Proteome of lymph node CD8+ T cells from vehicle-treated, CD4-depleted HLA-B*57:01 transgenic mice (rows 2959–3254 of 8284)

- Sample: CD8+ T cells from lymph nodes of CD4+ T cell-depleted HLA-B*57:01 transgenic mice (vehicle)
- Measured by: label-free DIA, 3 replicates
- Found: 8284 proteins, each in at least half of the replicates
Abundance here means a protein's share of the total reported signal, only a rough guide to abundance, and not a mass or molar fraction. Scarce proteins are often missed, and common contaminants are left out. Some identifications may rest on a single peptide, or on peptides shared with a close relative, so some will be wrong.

- Cul1, Cullin-1: 20 ppm
- Dtd1, D-aminoacyl-tRNA deacylase 1: 20 ppm
- Dnajc17, DnaJ homolog subfamily C member 17: 20 ppm
- Cryl1, Lambda-crystallin homolog: 20 ppm
- Foxo1, Forkhead box protein O1: 20 ppm
- Fmr1, Fragile X messenger ribonucleoprotein 1: 20 ppm
- Pex14, Peroxisomal membrane protein PEX14: 20 ppm
- Ints14, Integrator complex subunit 14: 20 ppm
- Rwdd4, RWD domain-containing protein 4: 20 ppm
- Pfkfb2, 6-phosphofructo-2-kinase/fructose-2,6-bisphosphatase 2: 20 ppm
- Gid8, Glucose-induced degradation protein 8 homolog: 20 ppm
- Scaf4, SR-related and CTD-associated factor 4: 20 ppm
- Map4k1, Mitogen-activated protein kinase kinase kinase kinase 1: 20 ppm
- Vps35l, VPS35 endosomal protein-sorting factor-like: 20 ppm
- Metap2, Methionine aminopeptidase 2: 20 ppm
- Arb2a, Cotranscriptional regulator ARB2A: 20 ppm
- Arih1, E3 ubiquitin-protein ligase ARIH1: 20 ppm
- Phykpl, 5-phosphohydroxy-L-lysine phospho-lyase: 20 ppm
- Poc1b, POC1 centriolar protein homolog B: 20 ppm
- Ghitm, Growth hormone-inducible transmembrane protein: 20 ppm
- Eml2, Echinoderm microtubule-associated protein-like 2: 20 ppm
- Dlgap4, Disks large-associated protein 4: 20 ppm
- Ech1, Delta(3,5)-Delta(2,4)-dienoyl-CoA isomerase, mitochondrial: 20 ppm
- Ptpra, Receptor-type tyrosine-protein phosphatase alpha: 20 ppm
- Shc1, SHC-transforming protein 1: 20 ppm
- Ctps1, CTP synthase 1: 20 ppm
- Sap130, Histone deacetylase complex subunit SAP130: 20 ppm
- Gng10, Guanine nucleotide-binding protein G(I)/G(S)/G(O) subunit gamma-10: 20 ppm
- Pop4, Ribonuclease P protein subunit p29: 20 ppm
- Exoc7, Exocyst complex component 7: 20 ppm
- Gpkow, G-patch domain and KOW motifs-containing protein: 20 ppm
- Cdc23, Cell division cycle protein 23 homolog: 20 ppm
- IntS13, Integrator complex subunit 13: 20 ppm
- Pus7l, Pseudouridylate synthase PUS7L: 20 ppm
- Rbm42, RNA-binding protein 42: 20 ppm
- Oxsm, 3-oxoacyl-[acyl-carrier-protein] synthase, mitochondrial: 20 ppm
- Elp2, Elongator complex protein 2: 20 ppm
- Vcl, Vinculin: 20 ppm
- Elk4, ETS domain-containing protein Elk-4: 20 ppm
- Sgta, Small glutamine-rich tetratricopeptide repeat-containing protein alpha: 20 ppm
- Pitpnc1, Cytoplasmic phosphatidylinositol transfer protein 1: 19 ppm
- Irak4, Interleukin-1 receptor-associated kinase 4: 19 ppm
- Otud4, OTU domain-containing protein 4: 19 ppm
- Bcs1l, Mitochondrial chaperone BCS1: 19 ppm
- Chlsn, Cholesin: 19 ppm
- Mrps15, Small ribosomal subunit protein uS15m: 19 ppm
- Rnf7, RING-box protein 2: 19 ppm
- Sec24a, Protein transport protein Sec24A: 19 ppm
- Aaas, Aladin: 19 ppm
- Rcor1, REST corepressor 1: 19 ppm
- Emc7, Endoplasmic reticulum membrane protein complex subunit 7: 19 ppm
- Picalm, Phosphatidylinositol-binding clathrin assembly protein: 19 ppm
- Arl8a, ADP-ribosylation factor-like protein 8A: 19 ppm
- Usp10, Ubiquitin carboxyl-terminal hydrolase 10: 19 ppm
- Ighmbp2, DNA-binding protein SMUBP-2: 19 ppm
- Tmsb10, Thymosin beta-10: 19 ppm
- Supv3l1, ATP-dependent RNA helicase SUPV3L1, mitochondrial: 19 ppm
- Apip, Methylthioribulose-1-phosphate dehydratase: 19 ppm
- Tbp, TATA-box-binding protein: 19 ppm
- Ccdc85b, Coiled-coil domain-containing protein 85B: 19 ppm, seen in 2 of 3
- Sptlc1, Serine palmitoyltransferase 1: 19 ppm
- Aven, Cell death regulator Aven: 19 ppm
- Ccnh, Cyclin-H: 19 ppm
- Fech, Ferrochelatase, mitochondrial: 19 ppm
- rp9, Retinitis pigmentosa 9 protein homolog: 19 ppm
- Chmp6, Charged multivesicular body protein 6: 19 ppm
- Gfer, FAD-linked sulfhydryl oxidase ALR: 19 ppm
- Nol7, U3 small nucleolar RNA-associated protein NOL7: 19 ppm
- Tapt1, Transmembrane anterior posterior transformation protein 1: 19 ppm
- Naa30, N-alpha-acetyltransferase 30: 19 ppm
- Parp2, Poly [ADP-ribose] polymerase 2: 19 ppm
- Pea15, Astrocytic phosphoprotein PEA-15: 19 ppm
- Akr1b7, Aldo-keto reductase family 1 member B7: 19 ppm
- Cep135, Centrosomal protein of 135 kDa: 19 ppm
- Mboat7, Membrane-bound acylglycerophosphatidylinositol O-acyltransferase MBOAT7: 19 ppm
- Selenoo, Protein adenylyltransferase SelO, mitochondrial: 19 ppm
- Plbd2, Putative phospholipase B-like 2: 19 ppm
- Rcn1, Reticulocalbin-1: 19 ppm
- Ahcyl1, S-adenosylhomocysteine hydrolase-like protein 1: 19 ppm
- Emp3, Epithelial membrane protein 3: 19 ppm
- Yars2, Tyrosine--tRNA ligase, mitochondrial: 19 ppm
- Ap3s2, AP-3 complex subunit sigma-2: 19 ppm
- Q8C708, Transmembrane protein C16orf54 homolog: 19 ppm
- Exog, Nuclease EXOG, mitochondrial: 19 ppm
- Dbi, Acyl-CoA-binding protein: 19 ppm
- Mov10, Putative helicase MOV-10: 19 ppm
- Arfip1, Arfaptin-1: 19 ppm
- Akap12, A-kinase anchor protein 12: 19 ppm
- Idh1, Isocitrate dehydrogenase [NADP] cytoplasmic: 19 ppm
- Znf431, Zinc finger protein 431: 19 ppm
- Utp25, U3 small nucleolar RNA-associated protein 25 homolog: 19 ppm
- Grk6, G protein-coupled receptor kinase 6: 19 ppm
- Ovca2, Esterase OVCA2: 19 ppm
- Kpna2, Importin subunit alpha-1: 19 ppm
- Gripap1, GRIP1-associated protein 1: 19 ppm
- Ndufaf4, NADH dehydrogenase [ubiquinone] 1 alpha subcomplex assembly factor 4: 19 ppm
- Taco1, Translational activator of cytochrome c oxidase 1: 19 ppm
- Saal1, Protein SAAL1: 19 ppm
- Wdr26, WD repeat-containing protein 26: 19 ppm
- Cdk1, Cyclin-dependent kinase 1: 19 ppm
- Map2k4, Dual specificity mitogen-activated protein kinase kinase 4: 19 ppm
- Tbc1d1, TBC1 domain family member 1: 19 ppm
- Prmt9, Protein arginine N-methyltransferase 9: 19 ppm
- Eloa, Elongin-A: 19 ppm
- Wars2, Tryptophan--tRNA ligase, mitochondrial: 19 ppm
- Hltf, Helicase-like transcription factor: 19 ppm
- Prkab1, 5'-AMP-activated protein kinase subunit beta-1: 19 ppm
- Cep170, Centrosomal protein of 170 kDa: 19 ppm
- Ppt1, Palmitoyl-protein thioesterase 1: 19 ppm
- Tcp11l2, T-complex protein 11-like protein 2: 19 ppm
- Tut4, Terminal uridylyltransferase 4: 19 ppm
- Exoc8, Exocyst complex component 8: 19 ppm
- Ppp4r3b, Serine/threonine-protein phosphatase 4 regulatory subunit 3B: 19 ppm
- Fcho1, F-BAR domain only protein 1: 19 ppm
- Esf1, ESF1 homolog: 19 ppm
- Mrpl45, Large ribosomal subunit protein mL45: 19 ppm
- Tbl1xr1, F-box-like/WD repeat-containing protein TBL1XR1: 19 ppm
- Dcun1d5, DCN1-like protein 5: 19 ppm
- Hras, GTPase HRas: 19 ppm
- Nosip, Nitric oxide synthase-interacting protein: 19 ppm
- Pip4k2c, Phosphatidylinositol 5-phosphate 4-kinase type-2 gamma: 19 ppm
- Hexim1, Protein HEXIM1: 19 ppm
- Gtf2f1, General transcription factor IIF subunit 1: 19 ppm
- Ten1, CST complex subunit TEN1: 19 ppm
- Clasp1, CLIP-associating protein 1: 19 ppm
- Tmem126a, Transmembrane protein 126A: 19 ppm
- Hgh1, Protein HGH1 homolog: 19 ppm
- Tle4, Transducin-like enhancer protein 4: 19 ppm
- Ly75, Lymphocyte antigen 75: 19 ppm
- Fgfr1op2, FGFR1 oncogene partner 2 homolog: 19 ppm
- Carnmt1, Carnosine N-methyltransferase: 19 ppm
- Slc16a1, Monocarboxylate transporter 1: 19 ppm
- Polr1b, DNA-directed RNA polymerase I subunit RPA2: 19 ppm
- G3bp2, Ras GTPase-activating protein-binding protein 2: 19 ppm
- Alkbh5, RNA demethylase ALKBH5: 19 ppm
- Acadsb, Short/branched chain specific acyl-CoA dehydrogenase, mitochondrial: 19 ppm
- Fam76b, Protein FAM76B: 18 ppm
- Xpot, Exportin-T: 18 ppm
- Bod1l, Biorientation of chromosomes in cell division protein 1-like 1: 18 ppm
- Arhgef7, Rho guanine nucleotide exchange factor 7: 18 ppm
- Irf2bp1, Interferon regulatory factor 2-binding protein 1: 18 ppm
- Mrpl44, Large ribosomal subunit protein mL44: 18 ppm
- Sec16a, Protein transport protein Sec16A: 18 ppm
- Mrpl1, Large ribosomal subunit protein uL1m: 18 ppm
- Phf20l1, PHD finger protein 20-like protein 1: 18 ppm
- Prcp, Lysosomal Pro-X carboxypeptidase: 18 ppm
- Pdpk1, 3-phosphoinositide-dependent protein kinase 1: 18 ppm
- Nub1, NEDD8 ultimate buster 1: 18 ppm
- Tut1, Speckle targeted PIP5K1A-regulated poly(A) polymerase: 18 ppm
- Timm21, Mitochondrial import inner membrane translocase subunit Tim21: 18 ppm
- Polr3e, DNA-directed RNA polymerase III subunit RPC5: 18 ppm
- Spout1, 28S rRNA (uridine-N(3))-methyltransferase: 18 ppm
- Mrps11, Small ribosomal subunit protein uS11m: 18 ppm
- Med25, Mediator of RNA polymerase II transcription subunit 25: 18 ppm
- Abhd14b, Putative protein-lysine deacylase ABHD14B: 18 ppm
- Myl11, Myosin regulatory light chain 11: 18 ppm, seen in 2 of 3
- Trappc10, Trafficking protein particle complex subunit 10: 18 ppm
- Rbm45, RNA-binding protein 45: 18 ppm
- Niban1, Protein Niban 1: 18 ppm
- Slc27a4, Long-chain fatty acid transport protein 4: 18 ppm
- Rgs14, Regulator of G-protein signaling 14: 18 ppm
- Tuba1a/Tuba1c, Tubulin alpha-1A chain: 18 ppm
- Brpf1, Peregrin: 18 ppm
- Acad10, Acyl-CoA dehydrogenase family member 10: 18 ppm
- Mark3, MAP/microtubule affinity-regulating kinase 3: 18 ppm
- Lamtor4, Ragulator complex protein LAMTOR4: 18 ppm
- Senp1, Sentrin-specific protease 1: 18 ppm
- Nudt14, Uridine diphosphate glucose pyrophosphatase NUDT14: 18 ppm
- Armc1, Armadillo repeat-containing protein 1: 18 ppm
- Usp28, Ubiquitin carboxyl-terminal hydrolase 28: 18 ppm
- Bicra, BRD4-interacting chromatin-remodeling complex-associated protein: 18 ppm
- Cep128, Centrosomal protein of 128 kDa: 18 ppm
- Bckdha, 2-oxoisovalerate dehydrogenase subunit alpha, mitochondrial: 18 ppm
- Rflnb, Refilin-B: 18 ppm
- Il2rg, Cytokine receptor common subunit gamma: 18 ppm
- Cd226, CD226 antigen: 18 ppm
- Ggt1, Glutathione hydrolase 1 proenzyme: 18 ppm
- Git1, ARF GTPase-activating protein GIT1: 18 ppm
- Ccdc127, Coiled-coil domain-containing protein 127: 18 ppm
- Morf4l2, Mortality factor 4-like protein 2: 18 ppm
- Dnajb4, DnaJ homolog subfamily B member 4: 18 ppm
- Mrfap1, MORF4 family-associated protein 1: 18 ppm
- Plekho2, Pleckstrin homology domain-containing family O member 2: 18 ppm
- Sidt2, SID1 transmembrane family member 2: 18 ppm
- Morf4l1, Mortality factor 4-like protein 1: 18 ppm
- Sdhaf4, Succinate dehydrogenase assembly factor 4, mitochondrial: 18 ppm
- Rfc1, Replication factor C subunit 1: 18 ppm
- Terf2, Telomeric repeat-binding factor 2: 18 ppm
- Gbf1, Golgi-specific brefeldin A-resistance guanine nucleotide exchange factor 1: 18 ppm
- Heatr5b, HEAT repeat-containing protein 5B: 18 ppm
- Arfgef2, Brefeldin A-inhibited guanine nucleotide-exchange protein 2: 18 ppm
- Hypk, Huntingtin-interacting protein K: 18 ppm
- Mon1b, Vacuolar fusion protein MON1 homolog B: 18 ppm
- Rab32, Ras-related protein Rab-32: 18 ppm
- Eya3, Protein phosphatase EYA3: 18 ppm
- Stambpl1, AMSH-like protease: 18 ppm
- Mycbp, c-Myc-binding protein: 18 ppm
- Nr2c2, Nuclear receptor subfamily 2 group C member 2: 18 ppm
- Naxd, ATP-dependent (S)-NAD(P)H-hydrate dehydratase: 18 ppm
- Adar, Double-stranded RNA-specific adenosine deaminase: 18 ppm
- Trappc12, Trafficking protein particle complex subunit 12: 18 ppm
- Dda1, DET1- and DDB1-associated protein 1: 18 ppm
- Mycbp2, E3 ubiquitin-protein ligase MYCBP2: 18 ppm
- Unc45a, Protein unc-45 homolog A: 18 ppm
- Gcsh, Glycine cleavage system H protein, mitochondrial: 18 ppm
- Zc3hc1, Zinc finger C3HC-type protein 1: 18 ppm
- Pank2, Pantothenate kinase 2, mitochondrial: 18 ppm
- Mier1, Mesoderm induction early response protein 1: 18 ppm
- Nudt9, ADP-ribose pyrophosphatase, mitochondrial: 18 ppm
- Ctu2, Cytoplasmic tRNA 2-thiolation protein 2: 18 ppm
- Efl1, Elongation factor-like GTPase 1: 18 ppm
- Ints9, Integrator complex subunit 9: 18 ppm
- Sphk2, Sphingosine kinase 2: 18 ppm
- Eif2d, Eukaryotic translation initiation factor 2D: 18 ppm
- Gne, Bifunctional UDP-N-acetylglucosamine 2-epimerase/N-acetylmannosamine kinase: 18 ppm
- Mia3, Transport and Golgi organization protein 1 homolog: 18 ppm
- Fam98a, Protein FAM98A: 18 ppm
- Phrf1, PHD and RING finger domain-containing protein 1: 18 ppm
- Cd82, CD82 antigen: 18 ppm
- Fyttd1, UAP56-interacting factor: 18 ppm
- Irf2, Interferon regulatory factor 2: 18 ppm
- Fhit, Bis(5'-adenosyl)-triphosphatase: 18 ppm
- Alyref2, Aly/REF export factor 2: 18 ppm
- Tax1bp1, Tax1-binding protein 1 homolog: 18 ppm
- Mrpl19, Large ribosomal subunit protein bL19m: 18 ppm
- Vrk2, Serine/threonine-protein kinase VRK2: 18 ppm
- Mtfr1l, Mitochondrial fission regulator 1-like: 18 ppm
- Tpd52, Tumor protein D52: 18 ppm
- Pfdn5, Prefoldin subunit 5: 18 ppm
- Usp15, Ubiquitin carboxyl-terminal hydrolase 15: 18 ppm
- Nt5dc3, 5'-nucleotidase domain-containing protein 3: 18 ppm
- Ttf1, Transcription termination factor 1: 18 ppm
- Brox, BRO1 domain-containing protein BROX: 18 ppm
- Smim8, Small integral membrane protein 8: 18 ppm
- Hmg20a, High mobility group protein 20A: 18 ppm
- Jakmip1, Janus kinase and microtubule-interacting protein 1: 18 ppm
- Agpat4, 1-acyl-sn-glycerol-3-phosphate acyltransferase delta: 18 ppm
- Fdps, Farnesyl pyrophosphate synthase: 18 ppm
- Ttc3, E3 ubiquitin-protein ligase TTC3: 18 ppm
- Pdpr, Pyruvate dehydrogenase phosphatase regulatory subunit, mitochondrial: 18 ppm
- Anapc4, Anaphase-promoting complex subunit 4: 18 ppm
- Tsr2, Pre-rRNA-processing protein TSR2 homolog: 18 ppm
- Nbn, Nibrin: 18 ppm
- Mrps25, Small ribosomal subunit protein mS25: 18 ppm
- Phpt1, 14 kDa phosphohistidine phosphatase: 18 ppm
- Rcbtb1, RCC1 and BTB domain-containing protein 1: 18 ppm
- Fam32a, Protein FAM32A: 18 ppm
- Senp3, Sentrin-specific protease 3: 18 ppm
- Golph3, Golgi phosphoprotein 3: 18 ppm
- Dnaaf5, Dynein axonemal assembly factor 5: 18 ppm
- Ctu1, Cytoplasmic tRNA 2-thiolation protein 1: 18 ppm
- Nme4, Nucleoside diphosphate kinase, mitochondrial: 18 ppm
- Spag9, C-Jun-amino-terminal kinase-interacting protein 4: 18 ppm
- Prkrip1, PRKR-interacting protein 1: 18 ppm
- Cdk12, Cyclin-dependent kinase 12: 18 ppm
- Vti1b, Vesicle transport through interaction with t-SNAREs homolog 1B: 18 ppm
- Cep57, Centrosomal protein of 57 kDa: 18 ppm
- Bccip, BRCA2 and CDKN1A-interacting protein: 17 ppm
- Xrcc1, DNA repair protein XRCC1: 17 ppm
- Lmf1, Lipase maturation factor 1: 17 ppm
- Bud13, BUD13 homolog: 17 ppm
- Zgpat, Zinc finger CCCH-type with G patch domain-containing protein: 17 ppm
- Mapk9, Mitogen-activated protein kinase 9: 17 ppm
- Slu7, Pre-mRNA-splicing factor SLU7: 17 ppm
- Eef1akmt1, EEF1A lysine methyltransferase 1: 17 ppm
- Smc5, Structural maintenance of chromosomes protein 5: 17 ppm
- Snapc3, snRNA-activating protein complex subunit 3: 17 ppm
- Cetn3, Centrin-3: 17 ppm
- Comt, Catechol O-methyltransferase: 17 ppm
- Hacd2, Very-long-chain (3R)-3-hydroxyacyl-CoA dehydratase 2: 17 ppm
- Nol9, Polynucleotide 5'-hydroxyl-kinase NOL9: 17 ppm
- Mpi, Mannose-6-phosphate isomerase: 17 ppm
- Ccdc93, Coiled-coil domain-containing protein 93: 17 ppm
- Phf2, Lysine-specific demethylase PHF2: 17 ppm
- Usf1, Upstream stimulatory factor 1: 17 ppm
- Hexa, Beta-hexosaminidase subunit alpha: 17 ppm
- Itga6, Integrin alpha-6: 17 ppm
- Ddb2, DNA damage-binding protein 2: 17 ppm
- Cyp20a1, Cytochrome P450 20A1: 17 ppm
- Cisd3, CDGSH iron-sulfur domain-containing protein 3, mitochondrial: 17 ppm
- Spin1, Spindlin-1: 17 ppm
- Sgpp1, Sphingosine-1-phosphate phosphatase 1: 17 ppm
- Rps24, Small ribosomal subunit protein eS24: 17 ppm
- Atg7, Ubiquitin-like modifier-activating enzyme ATG7: 17 ppm
- Mrtfb, Myocardin-related transcription factor B: 17 ppm
- Inpp5k, Inositol polyphosphate 5-phosphatase K: 17 ppm
- Alg11, GDP-Man:Man(3)GlcNAc(2)-PP-Dol alpha-1,2-mannosyltransferase: 17 ppm
- Tatdn1, Deoxyribonuclease TATDN1: 17 ppm
- Pacsin2, Protein kinase C and casein kinase substrate in neurons protein 2: 17 ppm
- Aga, N(4)-(beta-N-acetylglucosaminyl)-L-asparaginase: 17 ppm
- Bnip1, Vesicle transport protein SEC20: 17 ppm
- Ptges2, Prostaglandin E synthase 2: 17 ppm
- Crtc2, CREB-regulated transcription coactivator 2: 17 ppm
- Zhx2, Zinc fingers and homeoboxes protein 2: 17 ppm
- Slfn5, Schlafen family member 5: 17 ppm
- Prkch, Protein kinase C eta type: 17 ppm